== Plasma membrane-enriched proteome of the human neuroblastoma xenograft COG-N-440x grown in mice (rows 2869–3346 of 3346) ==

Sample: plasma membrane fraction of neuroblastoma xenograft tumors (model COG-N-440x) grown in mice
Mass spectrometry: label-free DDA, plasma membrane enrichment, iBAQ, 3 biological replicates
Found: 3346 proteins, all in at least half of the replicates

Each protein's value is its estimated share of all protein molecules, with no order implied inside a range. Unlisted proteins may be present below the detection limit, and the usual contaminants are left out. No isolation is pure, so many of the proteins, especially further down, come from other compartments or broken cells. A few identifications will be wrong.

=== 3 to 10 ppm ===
ABCA1 [O95477]; ABCB10 [Q9NRK6]; ABCC5 [O15440]; ACOX1 [Q15067]; AGAP1 [Q9UPQ3]; AKAP8 [O43823]; AKT3 [Q9Y243]; ALDH16A1 [Q8IZ83]; ANKIB1 [Q9P2G1]; AOC3 [Q16853]; APBB1 [O00213]; ARFGEF1 [Q9Y6D6]; ARHGEF1 [Q92888]; ARMT1 [Q9H993]; ARV1 [Q9H2C2]; ASCC2 [Q9H1I8]; ATG7 [O95352]; BGN [P21810]; CACNA2D3 [Q8IZS8]; CAMK1D [Q8IU85]; CCDC22 [O60826]; CEP97 [Q8IW35]; CERT1 [Q9Y5P4]; CLSTN3 [Q9BQT9]; CNOT1 [A5YKK6]; CPPED1 [Q9BRF8]; CSNK1A1 [P48729]; CUL2 [Q13617]; DAB2 [P98082]; DCP1A [Q9NPI6].
DDX18 [Q9NVP1]; DERA [Q9Y315]; DHDDS [Q86SQ9]; DPP7 [Q9UHL4]; DRAP1 [Q14919]; EPS15L1 [Q9UBC2]; ETFDH [Q16134]; EXOC8 [Q8IYI6]; FAM171B [Q6P995]; FAM210A [Q96ND0]; FANCD2 [Q9BXW9]; FBXO41 [Q8TF61]; FMR1 [Q06787]; FOXRED1 [Q96CU9]; GALK1 [P51570]; GAPVD1 [Q14C86]; GLS [O94925]; GOLGA5 [Q8TBA6]; GPD1L [Q8N335]; GPR108 [Q9NPR9]; GRIPAP1 [Q4V328]; GRK2 [P25098]; GRWD1 [Q9BQ67]; GXYLT1 [Q4G148]; HACL1 [Q9UJ83]; HAUS8 [Q9BT25]; HCCS [P53701]; HDAC6 [Q9UBN7]; HLTF [Q14527]; HNRNPLL [Q8WVV9].
IARS2 [Q9NSE4]; KATNB1 [Q9BVA0]; KIF15 [Q9NS87]; KIFC1 [Q9BW19]; LCMT1 [Q9UIC8]; LIFR [P42702]; LMTK2 [Q8IWU2]; LPAR2 [Q9HBW0]; LPCAT2 [Q7L5N7]; LRCH4 [O75427]; LRFN4 [Q6PJG9]; MAGI1 [Q96QZ7]; MAP2 [P11137]; MAPK3 [P27361]; MARCHF6 [O60337]; MBOAT7 [Q96N66]; MDN1 [Q9NU22]; MGAT5 [Q09328]; MLH1 [P40692]; MON1B [Q7L1V2]; MTA2 [O94776]; MVB12B [Q9H7P6]; MYO9B [Q13459]; NAA15 [Q9BXJ9]; NCAPG2 [Q86XI2]; NCDN [Q9UBB6]; NEDD4 [P46934]; NELFE [P18615]; NEO1 [Q92859]; NOVA2 [Q9UNW9].
PCDH10 [Q9P2E7]; PDE10A [Q9Y233]; PDS5A [Q29RF7]; PDZD8 [Q8NEN9]; PEX26 [Q7Z412]; PGS1 [Q32NB8]; PIGO [Q8TEQ8]; PLXNB1 [O43157]; POLR2B [P30876]; PPFIA1 [Q13136]; PPM1F [P49593]; PPP4R1 [Q8TF05]; PPP4R2 [Q9NY27]; PPP4R3A [Q6IN85]; PRCC [Q92733]; PRKCD [Q05655]; PRMT3 [O60678]; PSD3 [Q9NYI0]; RAB3GAP1 [Q15042]; RABL6 [Q3YEC7]; RALGAPB [Q86X10]; RANBP2 [P49792]; RANBP3 [Q9H6Z4]; RAPGEF6 [Q8TEU7]; RASAL2 [Q9UJF2]; REPS1 [Q96D71]; RHOBTB3 [O94955]; RING1 [Q06587]; SEC16A [O15027]; SGCB [Q16585].
SH3GLB2 [Q9NR46]; SLC12A4 [Q9UP95]; SLC12A6 [Q9UHW9]; SLC12A7 [Q9Y666]; SLC2A13 [Q96QE2]; SLC4A2 [P04920]; SPTBN4 [Q9H254]; SRPK1 [Q96SB4]; SRRT [Q9BXP5]; STAT1 [P42224]; STIM1 [Q13586]; STK24 [Q9Y6E0]; STRN3 [Q13033]; STXBP5 [Q5T5C0]; TBC1D15 [Q8TC07]; TCERG1 [O14776]; TERF2IP [Q9NYB0]; THOC2 [Q8NI27]; TIA1 [P31483]; TLE3 [Q04726]; TMEM121B [Q9BXQ6]; TMEM175 [Q9BSA9]; TMEM214 [Q6NUQ4]; TMEM38B [Q9NVV0]; TNPO1 [Q92973]; TNS3 [Q68CZ2]; TRIM4 [Q9C037]; TRIM59 [Q8IWR1]; TRMT10C [Q7L0Y3]; TRRAP [Q9Y4A5].
TTC13 [Q8NBP0]; UBA6 [A0AVT1]; UBE3A [Q05086]; UNC45A [Q9H3U1]; UNC5A [Q6ZN44]; UQCC1 [Q9NVA1]; USP15 [Q9Y4E8]; USP46 [P62068]; VPS13A [Q96RL7]; VPS26C [O14972]; VPS33B [Q9H267]; VWA5B2 [Q8N398]; WDHD1 [O75717]; WDR12 [Q9GZL7]; WDR26 [Q9H7D7]; WFS1 [O76024]; XRN2 [Q9H0D6]; ZC3HC1 [Q86WB0]; ZWILCH [Q9H900].

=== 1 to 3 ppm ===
ABCB4 [P21439]; ABCC3 [O15438]; ABCF3 [Q9NUQ8]; ABLIM1 [O14639]; ADAM9 [Q13443]; ADGRA3 [Q8IWK6]; AEBP1 [Q8IUX7]; AFG2A [Q8NB90]; AIFM1 [O95831]; AKAP13 [Q12802]; ALG10B/ALG10 [Q5I7T1]; ANAPC4 [Q9UJX5]; ANAPC7 [Q9UJX3]; ANKRD28 [O15084]; ANO8 [Q9HCE9]; AP3B2 [Q13367]; AQR [O60306]; ARHGAP21 [Q5T5U3]; ARID2 [Q68CP9]; ARMC8 [Q8IUR7]; ARMC9 [Q7Z3E5]; ATP10D [Q9P241]; BAZ1B [Q9UIG0]; BLTP2 [Q14667]; C17orf75 [Q9HAS0]; CACNB3 [P54284]; CADPS [Q9ULU8].
CAMSAP2 [Q08AD1]; CAND2 [O75155]; CAPN1 [P07384]; CASD1 [Q96PB1]; CCDC88A [Q3V6T2]; CDC27 [P30260]; CDC42BPB [Q9Y5S2]; CDK16 [Q00536]; CDKN2AIP [Q9NXV6]; CEBPZ [Q03701]; CELSR3 [Q9NYQ7]; CFB [P00751]; CLCC1 [Q96S66]; CLSTN1 [O94985]; CNKSR2 [Q8WXI2]; CNNM1 [Q9NRU3]; CNOT10 [Q9H9A5]; CNTN2 [Q02246]; CNTN5 [O94779]; COL1A1 [P02452]; COL6A1 [P12109]; COL6A3 [P12111]; CP [P00450]; CSTF3 [Q12996]; CTTNBP2NL [Q9P2B4]; CUX1 [Q13948]; CYFIP2 [Q96F07].
DAB2IP [Q5VWQ8]; DARS2 [Q6PI48]; DHX36 [Q9H2U1]; DHX57 [Q6P158]; DICER1 [Q9UPY3]; DNAJB1 [P25685]; DNAJC16 [Q9Y2G8]; DNAJC2 [Q99543]; DOCK4 [Q8N1I0]; DOCK8 [Q8NF50]; DPH2 [Q9BQC3]; EEA1 [Q15075]; EHBP1 [Q8NDI1]; ELAC2 [Q9BQ52]; EPHB3 [P54753]; EYA3 [Q99504]; FAM114A2 [Q9NRY5]; FANCI [Q9NVI1]; FARP2 [O94887]; FRS2 [Q8WU20]; FRYL [O94915]; FUT11 [Q495W5]; GCLC [P48506]; GDAP2 [Q9NXN4]; GEMIN2 [O14893]; GIGYF2 [Q6Y7W6]; GIT2 [Q14161].
GMEB2 [Q9UKD1]; GNL1 [P36915]; GOLGA2 [Q08379]; GOLGA3 [Q08378]; GPR158 [Q5T848]; GTF3C2 [Q8WUA4]; GTF3C4 [Q9UKN8]; HAUS6 [Q7Z4H7]; HEATR3 [Q7Z4Q2]; HEATR6 [Q6AI08]; HGS [O14964]; HS1BP3 [Q53T59]; HTT [P42858]; IPO8 [O15397]; IQGAP2 [Q13576]; IRF2BPL [Q9H1B7]; ITPR1 [Q14643]; KCNB2 [Q92953]; KCNMA1 [Q12791]; KIF23 [Q02241]; KIF4A [O95239]; KNTC1 [P50748]; LANCL2 [Q9NS86]; LARS2 [Q15031]; LIG1 [P18858]; LPP [Q93052]; LRIG2 [O94898].
LRP6 [O75581]; LRRFIP1 [Q32MZ4]; LRWD1 [Q9UFC0]; MARK3 [P27448]; MBTPS1 [Q14703]; MDC1 [Q14676]; METTL13 [Q8N6R0]; METTL2B/METTL2A [Q6P1Q9]; MGAT2 [Q10469]; MICU1 [Q9BPX6]; MIEF1 [Q9NQG6]; MON2 [Q7Z3U7]; MPRIP [Q6WCQ1]; MRPS31 [Q92665]; MTA1 [Q13330]; MTHFD1L [Q6UB35]; MTOR [P42345]; MTR [Q99707]; MYCBP2 [O75592]; MYH11 [P35749]; MYO5A [Q9Y4I1]; NAALAD2 [Q9Y3Q0]; NACAD [O15069]; NAT10 [Q9H0A0]; NCAPD3 [P42695]; NCSTN [Q92542]; NEFM [P07197].
NEK9 [Q8TD19]; NF2 [P35240]; NMD3 [Q96D46]; NOP2 [P46087]; NOS3 [P29474]; NPEPL1 [Q8NDH3]; NRDC [O43847]; NT5C3A [Q9H0P0]; NUP188 [Q5SRE5]; NUP98 [P52948]; OAT [P04181]; OGT [O15294]; ORC3 [Q9UBD5]; OXCT1 [P55809]; P2RX7 [Q99572]; PABPC4 [Q13310]; PALS1 [Q8N3R9]; PDZD4 [Q76G19]; PEG10 [Q86TG7]; PGAP1 [Q75T13]; PGM2 [Q96G03]; PGM2L1 [Q6PCE3]; PHIP [Q8WWQ0]; PIPSL [A2A3N6]; PLCB1 [Q9NQ66]; PLCB4 [Q15147]; PLEC [Q15149].
PLK1 [P53350]; PLOD1 [Q02809]; PLXNC1 [O60486]; PMPCA [Q10713]; PNMA2 [Q9UL42]; PNPT1 [Q8TCS8]; POGLUT2 [Q6UW63]; POLDIP3 [Q9BY77]; POM121 [Q96HA1]; PPID [Q08752]; PPIP5K2 [O43314]; PPP5C [P53041]; PRAME [P78395]; PRIM2 [P49643]; PRKCE [Q02156]; PRKCI [P41743]; PRRC2A [P48634]; PRRC2B [Q5JSZ5]; PTPRG [P23470]; PTPRJ [Q12913]; PTPRO [Q16827]; QPCTL [Q9NXS2]; R3HCC1 [Q9Y3T6]; RAPGEF4 [Q8WZA2]; RASA3 [Q14644]; RBM12 [Q9NTZ6]; ROCK1 [Q13464].
ROCK2 [O75116]; RPS6KA6 [Q9UK32]; RUNDC3B [Q96NL0]; SCLY [Q96I15]; SCN9A [Q15858]; SKIC2 [Q15477]; SLC20A1 [Q8WUM9]; SLC25A24 [Q6NUK1]; SMARCAD1 [Q9H4L7]; SMYD3 [Q9H7B4]; SNX13 [Q9Y5W8]; SNX17 [Q15036]; SPAG5 [Q96R06]; ST7 [Q9NRC1]; STAG2 [Q8N3U4]; STK26 [Q9P289]; SYMPK [Q92797]; TACC2 [O95359]; TANC2 [Q9HCD6]; TAOK1 [Q7L7X3]; TBC1D9B [Q66K14]; TCOF1 [Q13428]; TELO2 [Q9Y4R8]; THADA [Q6YHU6]; TIMELESS [Q9UNS1]; TJP1 [Q07157]; TKFC [Q3LXA3].
TMEM209 [Q96SK2]; TMTC3 [Q6ZXV5]; TRABD [Q9H4I3]; TRAPPC10 [P48553]; TRIO [O75962]; TRIP12 [Q14669]; TRMT1 [Q9NXH9]; TRPM7 [Q96QT4]; TTC17 [Q96AE7]; TTC28 [Q96AY4]; UBE4A [Q14139]; UPF1 [Q92900]; USP24 [Q9UPU5]; USP39 [Q53GS9]; VPS35L [Q7Z3J2]; VPS52 [Q8N1B4]; WASHC4 [Q2M389]; WASHC5 [Q12768]; WDR6 [Q9NNW5]; WNK1 [Q9H4A3]; XAB2 [Q9HCS7]; XPO6 [Q96QU8]; XPR1 [Q9UBH6]; YTHDC2 [Q9H6S0]; ZC3HAV1 [Q7Z2W4]; ZCCHC3 [Q9NUD5].

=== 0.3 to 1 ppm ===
ACOX3 [O15254]; APBA2 [Q99767]; ARHGAP4 [P98171]; ARHGEF28 [Q8N1W1]; ASCC3 [Q8N3C0]; ATM [Q13315]; ATRN [O75882]; ATRX [P46100]; BAZ1A [Q9NRL2]; BIRC6 [Q9NR09]; BRAT1 [Q6PJG6]; C2CD2L [O14523]; CC2D1A [Q6P1N0]; CENPF [P49454]; COG4 [Q9H9E3]; DDX24 [Q9GZR7]; DENND4C [Q5VZ89]; DMXL2 [Q8TDJ6]; DOP1B [Q9Y3R5]; FAT3 [Q8TDW7]; FBN1 [P35555]; FRMD4B [Q9Y2L6]; HEATR5B [Q9P2D3].
HERC2 [O95714]; INTS7 [Q9NVH2]; LMNA [P02545]; LTA4H [P09960]; MED23 [Q9ULK4]; MKI67 [P46013]; MTMR4 [Q9NYA4]; MYO18A [Q92614]; PALD1 [Q9ULE6]; PBRM1 [Q86U86]; PDXK [O00764]; POLE [Q07864]; POLR2A [P24928]; PRRC2C [Q9Y520]; PTPRD [P23468]; RAI1 [Q7Z5J4]; RICTOR [Q6R327]; RNF213 [Q63HN8]; SLC38A10 [Q9HBR0]; SLIT2 [O94813]; SLK [Q9H2G2]; SMCHD1 [A6NHR9]; SPEN [Q96T58].
SRRM2 [Q9UQ35]; STAB1 [Q9NY15]; SUPT5H [O00267]; SYNE2 [Q8WXH0]; SZT2 [Q5T011]; TAPT1 [Q6NXT6]; TMEM201 [Q5SNT2]; TP53BP1 [Q12888]; TTF2 [Q9UNY4]; TTI1 [O43156]; TUBGCP4 [Q9UGJ1]; UBR5 [O95071]; USP32 [Q8NFA0]; VAV2 [P52735]; VIRMA [Q69YN4]; VPS13C [Q709C8]; VPS39 [Q96JC1]; WASHC2A [Q641Q2].

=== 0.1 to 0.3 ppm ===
INTS1 [Q8N201]; KDM3B [Q7LBC6]; PTPN13 [Q12923].